## Sus scrofa PPIH, Peptidyl-prolyl cis-trans isomerase [A0A5K1VU77]

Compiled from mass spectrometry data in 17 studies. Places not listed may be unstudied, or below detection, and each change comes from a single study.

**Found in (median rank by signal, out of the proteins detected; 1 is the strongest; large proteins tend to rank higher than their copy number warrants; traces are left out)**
cecum [no. 660 of 3500 (1 study)]
pancreatic ductal organoids [no. 1300 of 8300 (1 study)]
pancreas [no. 1400 of 6500 (2 studies, 1200 to 1700)]
IPEC-J2 cells (Sus scrofa with Salmonella enterica) [no. 940 of 2100 (1 study)]
lung [no. 1800 of 6100 (1 study)]
stomach pylorus [no. 1300 of 3000 (1 study)]
liver [no. 1900 of 5600 (1 study)]
peripheral blood mononuclear cells [no. 1400 of 2800 (1 study)]
IPEC-J2 cells [no. 1200 of 2000 (1 study)]
proximal colon [no. 1600 of 3500 (1 study)]
lung [no. 1800 of 4600 (1 study)]
jejunum [no. 1600 of 3500 (1 study)]
longissimus dorsi muscle [no. 2200 of 5100 (1 study)]
stomach fundus [no. 1500 of 2400 (1 study)]
ileum [no. 1800 of 3300 (1 study)]
skeletal muscle [no. 1900 of 3000 (1 study)]
cerebral cortex [no. 2500 of 4600 (1 study)]
heart left ventricle [no. 2400 of 3500 (1 study)]
anterior pituitary cells [no. 3400 of 6400 (1 study)]
left atrium [no. 3500 of 5200 (1 study)]
caudate nucleus [no. 3400 of 5100 (1 study)]
pituitary gland [no. 4400 of 6400 (1 study)]

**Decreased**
240 days vs 60 days of age [backfat of Ningxiang barrow pigs]: 1.7× (n=3)